== Homo sapiens USB1 (U6 snRNA phosphodiesterase 1) [Q9BQ65] ==

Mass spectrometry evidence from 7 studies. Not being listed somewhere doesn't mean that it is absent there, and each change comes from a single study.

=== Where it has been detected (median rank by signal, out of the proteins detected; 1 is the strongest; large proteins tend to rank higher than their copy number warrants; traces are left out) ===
• saliva — #590 of 1000 (1 study)
• HEK293T cells — #5800 of 9800 (2 studies, 4900 to 6700)

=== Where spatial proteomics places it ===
• cytosol (UniProt gives nucleus) — SGBS preadipocytes

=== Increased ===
• human Calu-3 lung adenocarcinoma cells | alpha variant SARS-CoV-2 (7 days) vs not infected | 1.4× (n=3)
• tissue-engineered human veins | reconditioning with whole blood vs decellularized | 2.3× (n=15)

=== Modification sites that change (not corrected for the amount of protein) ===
• S36 phosphorylation (Q9BQ65): human cardiac myocytes (HCM) in culture | 10% serum (10 min) vs untreated | 2.4× lower (n=4)
• S36 phosphorylation (Q9BQ65): human MCF7 breast cancer cells | long-term oestrogen deprivation (LTED) vs estradiol-supplemented wild type | 3.8× lower (n=3)